Gallus gallus COMT Catechol O-methyltransferase

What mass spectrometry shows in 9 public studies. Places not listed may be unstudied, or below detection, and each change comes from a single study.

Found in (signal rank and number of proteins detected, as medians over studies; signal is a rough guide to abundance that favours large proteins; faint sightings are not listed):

midbrain  no. 1100 of 5800 (1 study)
breast muscle  no. 820 of 1300 (1 study)
brain  no. 1900 of 6300 (1 study)
liver  no. 1900 of 5300 (1 study)
DT40 cells  no. 2500 of 5100 (2 studies, 2400 to 2600)

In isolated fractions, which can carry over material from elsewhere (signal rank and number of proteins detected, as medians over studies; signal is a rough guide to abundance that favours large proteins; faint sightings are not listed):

pectoralis major muscle, sarcoplasmic reticulum  no. 240 of 1700 (1 study)

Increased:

chondrogenic micromass cultures from chicken embryonic limb bud chondroprogenitor cells; day 6 vs day 1 of chondrogenic culture: 1.9-fold (n=3)

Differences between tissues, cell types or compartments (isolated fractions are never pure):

Gallus gallus embryo cells; migrasomes (collagen) vs cell body: 4.8-fold higher (n=3)